Title: ltp7.1c (Type 2 non specific lipid transfer protein) in Triticum aestivum

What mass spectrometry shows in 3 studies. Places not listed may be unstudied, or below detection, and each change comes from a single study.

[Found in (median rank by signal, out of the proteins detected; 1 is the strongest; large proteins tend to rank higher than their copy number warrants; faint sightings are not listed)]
• sourdough (microbial community with Triticum aestivum)	#240 of 2500 (1 study)
• yeast bread (Triticum aestivum with Saccharomyces cerevisiae)	#220 of 1400 (1 study)
• wheat flour	#390 of 1900 (1 study)
• sourdough bread (microbial community with Triticum aestivum)	#450 of 1800 (1 study)

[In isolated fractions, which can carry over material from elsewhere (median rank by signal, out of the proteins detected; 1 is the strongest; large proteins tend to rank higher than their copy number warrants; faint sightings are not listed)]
• grain flour, salt-soluble albumin and globulin extract	#18 of 180 (1 study)
• grain, chloroform-methanol extract	#39 of 140 (1 study)